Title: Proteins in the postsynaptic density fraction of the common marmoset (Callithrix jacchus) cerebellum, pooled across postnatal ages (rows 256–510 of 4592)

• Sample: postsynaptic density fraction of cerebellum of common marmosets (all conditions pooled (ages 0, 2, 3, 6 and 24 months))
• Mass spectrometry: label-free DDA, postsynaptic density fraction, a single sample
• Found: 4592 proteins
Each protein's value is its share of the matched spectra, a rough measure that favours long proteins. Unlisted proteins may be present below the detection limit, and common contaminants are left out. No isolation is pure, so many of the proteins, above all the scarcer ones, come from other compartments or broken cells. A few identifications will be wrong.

rank,id,protein_name,share (%)
256,gi1060938739,protein unc-13 homolog C,0.078
257,gi1060938685,tropomodulin-2,0.078
258,gi296197946,protein kinase C and casein kinase substrate in neurons protein 1,0.078
259,gi1060995254,LOW QUALITY PROTEIN: disks large homolog 4,0.078
260,gi532520052,mitochondrial glutamate carrier 1,0.078
261,gi1060962144,matrin-3 isoform X1,0.077
262,gi296188935,tripeptidyl-peptidase 2 isoform X2,0.077
263,gi1060969214,T-lymphoma invasion and metastasis-inducing protein 1,0.077
264,gi675645705,"cytochrome c oxidase subunit 5B, mitochondrial",0.077
265,gi675640140,uncharacterized protein C9orf172 homolog,0.077
266,gi1060932431,septin-4 isoform X1,0.076
267,gi296210590,exocyst complex component 4 isoform X1,0.076
268,gi675707185,coronin-1A,0.076
269,gi532508456,vigilin isoform a,0.076
270,gi296210004,dedicator of cytokinesis protein 4 isoform X2,0.076
271,gi532513082,A-kinase anchor protein SPHKAP isoform 1,0.075
272,gi1060983585,uncharacterized protein LOC100406435,0.075
273,gi296193667,nucleophosmin,0.075
274,gi532507738,PH and SEC7 domain-containing protein 2,0.075
275,gi532448845,serine/threonine-protein kinase TAO2 isoform 2,0.074
276,gi1060941237,"acetyl-CoA acetyltransferase, mitochondrial",0.074
277,gi675705006,"caskin-1, partial",0.074
278,gi532516102,immunoglobulin superfamily member 8 precursor,0.074
279,gi532281672,CLIP-associating protein 1 isoform 1,0.074
280,gi532521118,contactin-2 precursor,0.074
281,gi117949938,eukaryotic translation elongation factor 2,0.074
282,gi532516086,"cytochrome c1, heme protein, mitochondrial",0.073
283,gi296225271,guanine nucleotide-binding protein G(i) subunit alpha-2,0.072
284,gi296206602,dnaJ homolog subfamily C member 11,0.072
285,gi675748669,LOW QUALITY PROTEIN: liprin-alpha-4,0.072
286,gi1060974884,calmodulin,0.072
287,gi532288912,cdc42 effector protein 4,0.071
288,gi532341497,prolow-density lipoprotein receptor-related protein 1 precursor,0.071
289,gi675690705,gephyrin isoform X2,0.071
290,gi532200161,isocitrate dehydrogenase,0.071
291,gi675685554,60S ribosomal protein L4,0.071
292,gi296229150,lamin,0.07
293,gi1060938161,pyruvate kinase PKM isoform X1,0.069
294,gi390475484,neuromodulin,0.069
295,gi532519686,GTPase KRas isoform b precursor,0.069
296,gi296197543,exocyst complex component 2 isoform X1,0.069
297,gi675652173,ras/Rap GTPase-activating protein SynGAP,0.069
298,gi532333783,voltage-dependent calcium channel subunit alpha-2/delta-2 isoform a,0.069
299,gi1061020833,creatine kinase B-type,0.069
300,gi1060972513,regulator of nonsense transcripts 1 isoform X1,0.069
301,gi675711488,structural maintenance of chromosomes protein 3,0.069
302,gi532442067,homer protein homolog 3 isoform 1,0.069
303,gi1061011331,peroxiredoxin-1,0.069
304,gi296212284,cullin-associated NEDD8-dissociated protein 1,0.068
305,gi545561432,semaphorin 7A,0.068
306,gi532512404,"apoptosis-inducing factor 1, mitochondrial isoform 1 precursor",0.068
307,gi296222243,"NADH dehydrogenase [ubiquinone] flavoprotein 2, mitochondrial",0.068
308,gi1060988084,gap junction alpha-1 protein,0.068
309,gi675639373,78 kDa glucose-regulated protein,0.068
310,gi675659669,neurofibromin isoform X1,0.068
311,gi1060967746,L-fucose kinase isoform X1,0.068
312,gi675673819,40S ribosomal protein S3a,0.067
313,gi296228498,T-complex protein 1 subunit zeta,0.067
314,gi532337435,rho guanine nucleotide exchange factor 2 isoform 1,0.067
315,gi532521786,bifunctional glutamate/proline--tRNA ligase,0.067
316,gi296195082,ectonucleotide pyrophosphatase/phosphodiesterase family member 6,0.067
317,gi532514556,nebulette isoform 2,0.066
318,gi675660313,neurabin-2 isoform X1,0.066
319,gi675724732,14-3-3 protein theta,0.066
320,gi1060991802,syntaphilin,0.066
321,gi296218072,"NADH dehydrogenase [ubiquinone] iron-sulfur protein 3, mitochondrial isoform X1",0.066
322,gi390475482,limbic system-associated membrane protein isoform X1,0.066
323,gi675672163,actin-binding protein anillin,0.066
324,gi675754941,"ATP synthase subunit O, mitochondrial isoform X1",0.066
325,gi1061015727,"ATP-dependent 6-phosphofructokinase, muscle type",0.065
326,gi1060932865,neurofilament heavy polypeptide,0.065
327,gi532520492,actin-binding LIM protein 3,0.065
328,gi296193889,peroxisomal multifunctional enzyme type 2 isoform X1,0.065
329,gi296208835,ras-related protein Rap-1A,0.065
330,gi532288122,glutamate receptor 2 isoform 2 precursor,0.065
331,gi296212827,coronin-1C,0.065
332,gi675683659,60S ribosomal protein L6,0.065
333,gi296231243,"aspartate aminotransferase, mitochondrial",0.064
334,gi675656506,"glycogen phosphorylase, brain form",0.064
335,gi167045807,L1 cell adhesion molecule isoform 1 precursor (predicted),0.064
336,gi532281318,V-type proton ATPase subunit E 1 isoform a,0.064
337,gi296226968,cytochrome b-c1 complex subunit 7 isoform X1,0.064
338,gi675670602,SH3-containing GRB2-like protein 3-interacting protein 1 isoform X1,0.064
339,gi390461946,60S ribosomal protein L7,0.063
340,gi675683637,LOW QUALITY PROTEIN: probable E3 ubiquitin-protein ligase HECTD4,0.063
341,gi675650712,histone H2B type 1-K,0.063
342,gi532215943,ras-related C3 botulinum toxin substrate 1 isoform Rac1b,0.063
343,gi532522948,moesin,0.063
344,gi296230859,cytochrome c,0.062
345,gi532524114,reticulon-4 isoform A,0.062
346,gi532523836,exocyst complex component 6B,0.062
347,gi296205707,phenylalanine--tRNA ligase beta subunit isoform X1,0.062
348,gi296198039,mitochondrial carrier homolog 1 isoform X2,0.062
349,gi532515164,rap guanine nucleotide exchange factor 4 isoform a,0.062
350,gi1060999365,exocyst complex component 7 isoform X4,0.062
351,gi1060946357,TBC1 domain family member 10B isoform X1,0.062
352,gi675773892,NADH dehydrogenase [ubiquinone] 1 alpha subcomplex subunit 13,0.061
353,gi532509328,NADH dehydrogenase [ubiquinone] 1 alpha subcomplex subunit 12 isoform a,0.061
354,gi532276392,gelsolin isoform c,0.061
355,gi675663625,interferon-inducible double-stranded RNA-dependent protein kinase activator A,0.061
356,gi296225196,transforming protein RhoA,0.061
357,gi1060947421,sorbin and SH3 domain-containing protein 1 isoform X12,0.061
358,gi296202380,serine/arginine-rich splicing factor 1,0.061
359,gi532512400,cytochrome c oxidase subunit 6C proprotein,0.06
360,gi675643488,rho GTPase-activating protein 26 isoform X1,0.06
361,gi532292166,general transcription factor II-I isoform 1,0.06
362,gi296201373,fragile X mental retardation syndrome-related protein 2 isoform X1,0.06
363,gi296204176,AP-3 complex subunit beta-2 isoform X2,0.06
364,gi1061015155,MICOS complex subunit MIC19 isoform X1,0.06
365,gi532509233,vesicle-associated membrane protein-associated protein A isoform 2,0.06
366,gi532290566,septin-6 isoform B,0.06
367,gi1061010645,protein 4.1 isoform X14,0.059
368,gi675659115,probable ATP-dependent RNA helicase DDX5,0.059
369,gi532522220,protein LYRIC,0.059
370,gi296206064,"presequence protease, mitochondrial isoform X1",0.059
371,gi296208258,neuronal growth regulator 1 isoform X1,0.059
372,gi532338063,WASH complex subunit FAM21C isoform 2,0.059
373,gi532290662,6-phosphofructokinase type C isoform 1,0.059
374,gi296199048,myristoylated alanine-rich C-kinase substrate,0.059
375,gi675649454,exocyst complex component 1 isoform X1,0.059
376,gi296233125,NADH dehydrogenase [ubiquinone] 1 beta subcomplex subunit 7,0.059
377,gi296233743,LOW QUALITY PROTEIN: heterogeneous nuclear ribonucleoprotein L,0.058
378,gi532273332,heat shock 70 kDa protein 12A,0.058
379,gi296219361,40S ribosomal protein S2,0.058
380,gi675718603,"type I inositol 3,4-bisphosphate 4-phosphatase isoform X4",0.058
381,gi1060976117,"cytochrome b-c1 complex subunit Rieske, mitochondrial",0.058
382,gi675637083,constitutive coactivator of PPAR-gamma-like protein 1,0.058
383,gi1060931379,ADP/ATP translocase 3,0.058
384,gi296235557,structural maintenance of chromosomes protein 1A isoform X2,0.058
385,gi532215783,heterogeneous nuclear ribonucleoprotein A3,0.057
386,gi532337601,armadillo repeat protein deleted in velo-cardio-facial syndrome,0.057
387,gi1060946290,fructose-bisphosphate aldolase A isoform X2,0.057
388,gi1060944065,EH domain-containing protein 1,0.057
389,gi296234064,LOW QUALITY PROTEIN: mitochondrial import receptor subunit TOM40 homolog,0.057
390,gi675644416,sideroflexin-1 isoform X2,0.057
391,gi296213717,"cytochrome c oxidase subunit 5A, mitochondrial",0.057
392,gi1060964810,hyaluronan and proteoglycan link protein 1,0.057
393,gi675730487,IQ motif and SEC7 domain-containing protein 1,0.057
394,gi532523678,"type I inositol 1,4,5-trisphosphate 5-phosphatase",0.057
395,gi296235312,amine oxidase [flavin-containing] B,0.057
396,gi675754791,synaptojanin-1 isoform X12,0.056
397,gi532284452,interleukin enhancer-binding factor 3 isoform d,0.056
398,gi1060957405,V-type proton ATPase subunit C 1,0.056
399,gi296197022,"LETM1 and EF-hand domain-containing protein 1, mitochondrial",0.056
400,gi296229852,sodium/potassium-transporting ATPase subunit beta-1,0.056
401,gi532348863,clathrin coat assembly protein AP180 isoform a,0.056
402,gi1061019675,connector enhancer of kinase suppressor of ras 2,0.056
403,gi296193820,solute carrier family 12 member 2 isoform X1,0.055
404,gi1060944837,synaptotagmin-7,0.055
405,gi532513446,src substrate cortactin isoform a,0.055
406,gi296195900,serine/threonine-protein phosphatase 2B catalytic subunit alpha isoform,0.055
407,gi296218076,mitochondrial carrier homolog 2 isoform X1,0.055
408,gi532452889,alpha-enolase isoform 1,0.055
409,gi1060951446,septin-10 isoform X1,0.055
410,gi532449197,heterogeneous nuclear ribonucleoprotein Q isoform 1,0.055
411,gi1061013531,lanC-like protein 2,0.055
412,gi390461368,LOW QUALITY PROTEIN: flotillin-1,0.055
413,gi532333879,disks large homolog 3 isoform a,0.055
414,gi532343747,heterogeneous nuclear ribonucleoproteins C1/C2 isoform b,0.055
415,gi296233579,cytochrome c oxidase subunit 6B1,0.055
416,gi1060963791,heterogeneous nuclear ribonucleoprotein H isoform X1,0.054
417,gi675658116,growth arrest-specific protein 7 isoform X1,0.054
418,gi675658609,MAGUK p55 subfamily member 2 isoform X2,0.054
419,gi296230268,poly,0.054
420,gi296196229,60S ribosomal protein L7a isoform X1,0.054
421,gi532518884,"ATP-binding cassette sub-family B member 8, mitochondrial",0.054
422,gi675737555,TRAF2 and NCK-interacting protein kinase,0.054
423,gi296213430,peptidyl-prolyl cis-trans isomerase B,0.053
424,gi675773837,hyaluronan and proteoglycan link protein 4,0.053
425,gi296190588,hydroxysteroid dehydrogenase-like protein 2,0.053
426,gi532333613,"pyruvate dehydrogenase protein X component, mitochondrial isoform 1 precursor",0.053
427,gi296192270,"malate dehydrogenase, mitochondrial",0.053
428,gi532283150,PALM2-AKAP2 protein isoform 1,0.053
429,gi296223709,"actin, cytoplasmic 2-like",0.053
430,gi296210459,"acylglycerol kinase, mitochondrial isoform X2",0.053
431,gi1060943655,catenin delta-1,0.053
432,gi532517896,amphiphysin isoform 1,0.053
433,gi675690608,"C-1-tetrahydrofolate synthase, cytoplasmic",0.053
434,gi532277512,receptor-type tyrosine-protein phosphatase delta isoform 1 precursor,0.053
435,gi296206131,"ATP synthase subunit gamma, mitochondrial isoform X1",0.053
436,gi532272132,dedicator of cytokinesis protein 10,0.053
437,gi532287858,disks large-associated protein 1 isoform 1,0.053
438,gi1060957442,14-3-3 protein zeta/delta,0.052
439,gi532504872,RNA-binding protein 14 isoform 1,0.052
440,gi1060941602,probable ATP-dependent RNA helicase DDX6,0.052
441,gi675668576,heterogeneous nuclear ribonucleoprotein R isoform X2,0.052
442,gi675723479,serine/threonine-protein phosphatase PP1-beta catalytic subunit isoform X1,0.052
443,gi532213849,eukaryotic translation initiation factor 4 gamma 1 isoform 5,0.052
444,gi1060966394,exocyst complex component 3,0.052
445,gi296196349,serum albumin,0.052
446,gi1060993603,breast carcinoma-amplified sequence 1 isoform X3,0.052
447,gi1060933915,"methylglutaconyl-CoA hydratase, mitochondrial isoform X1",0.051
448,gi296193719,heat shock 70 kDa protein 4 isoform X1,0.051
449,gi1060946636,"glutamate dehydrogenase 1, mitochondrial",0.051
450,gi1060942826,eukaryotic translation initiation factor 4 gamma 2 isoform X2,0.051
451,gi675766132,glycerol kinase isoform X4,0.051
452,gi1060931222,LOW QUALITY PROTEIN: myelin-associated glycoprotein,0.051
453,gi1061019501,E3 ubiquitin-protein ligase HUWE1,0.051
454,gi1061011828,dedicator of cytokinesis protein 7,0.051
455,gi532517748,fatty acid synthase,0.051
456,gi1061019732,"40S ribosomal protein S4, X isoform",0.051
457,gi390477803,enhancer of mRNA-decapping protein 4 isoform X2,0.051
458,gi532199877,paralemmin-1 isoform 1,0.05
459,gi675702973,"pyruvate carboxylase, mitochondrial",0.05
460,gi532513496,eukaryotic translation initiation factor 3 subunit B,0.05
461,gi296230882,LOW QUALITY PROTEIN: formin-2,0.05
462,gi675659742,flotillin-2 isoform X1,0.05
463,gi532511604,BTB/POZ domain-containing protein 17 precursor,0.05
464,gi1061015836,epidermal growth factor receptor kinase substrate 8 isoform X1,0.05
465,gi675639520,calcium-binding mitochondrial carrier protein SCaMC-2 isoform X3,0.05
466,gi325910861,nucleoside diphosphate kinase A,0.05
467,gi1060984783,LOW QUALITY PROTEIN: tubulin beta chain,0.05
468,gi296204952,actin-related protein 3,0.05
469,gi532514200,myotubularin-related protein 5,0.05
470,gi532275516,"NADH dehydrogenase [ubiquinone] flavoprotein 3, mitochondrial isoform a precursor",0.05
471,gi532515392,G protein-regulated inducer of neurite outgrowth 1,0.049
472,gi296228392,WD repeat-containing protein 48 isoform X2,0.049
473,gi1060963561,LOW QUALITY PROTEIN: calcium/calmodulin-dependent protein kinase type II subunit alpha,0.049
474,gi675756243,"NADH dehydrogenase [ubiquinone] iron-sulfur protein 7, mitochondrial",0.049
475,gi1060939397,rho GTPase-activating protein 5,0.049
476,gi296215113,exocyst complex component 5 isoform X2,0.049
477,gi296213086,60S acidic ribosomal protein P0,0.049
478,gi296222971,U5 small nuclear ribonucleoprotein 200 kDa helicase,0.049
479,gi572171671,,0.049
480,gi1060941272,radixin isoform X1,0.049
481,gi1060964515,adenomatous polyposis coli protein isoform X3,0.049
482,gi532446747,cyclin-G-associated kinase,0.049
483,gi390459533,receptor of activated protein C kinase 1,0.049
484,gi675647508,tripartite motif-containing protein 2 isoform X6,0.049
485,gi1060948798,catenin alpha-3 isoform X2,0.048
486,gi390462030,LOW QUALITY PROTEIN: protein SOGA3,0.048
487,gi675656929,solute carrier family 12 member 5 isoform X1,0.048
488,gi532216297,unconventional myosin-Ic isoform a,0.048
489,gi1060932767,LOW QUALITY PROTEIN: gamma-aminobutyric acid type B receptor subunit 2,0.048
490,gi675673469,disintegrin and metalloproteinase domain-containing protein 22 isoform X1,0.048
491,gi296199284,40S ribosomal protein S12,0.048
492,gi1060950382,protein spire homolog 1 isoform X1,0.048
493,gi532345093,putative tyrosine-protein phosphatase auxilin isoform 1,0.048
494,gi532289434,leucine-rich repeat-containing protein 16A isoform 1,0.048
495,gi1060943939,serine/threonine-protein kinase MARK2,0.048
496,gi675649158,electrogenic sodium bicarbonate cotransporter 1,0.047
497,gi296231337,V-type proton ATPase subunit d 1,0.047
498,gi675680173,"citrate synthase, mitochondrial",0.047
499,gi1060998742,cAMP-dependent protein kinase type I-alpha regulatory subunit,0.047
500,gi1060941902,neurotrimin,0.047
501,gi675673163,calcium-binding mitochondrial carrier protein Aralar2 isoform X1,0.047
502,gi1061013371,peptidyl-prolyl cis-trans isomerase A isoform X1,0.047
503,gi296216074,glutamate receptor 4 isoform X2,0.047
504,gi675680090,myosin light polypeptide 6,0.047
505,gi675644705,long-chain-fatty-acid--CoA ligase 6 isoform X1,0.047
506,gi532282834,AP-3 complex subunit delta-1 isoform 3,0.047
507,gi532452349,actin-binding LIM protein 2 isoform 1,0.047
508,gi296196793,pre-mRNA-splicing factor ATP-dependent RNA helicase DHX15,0.047
509,gi296208572,ATP-binding cassette sub-family D member 3 isoform X1,0.047
510,gi1060939949,alpha-actinin-1,0.047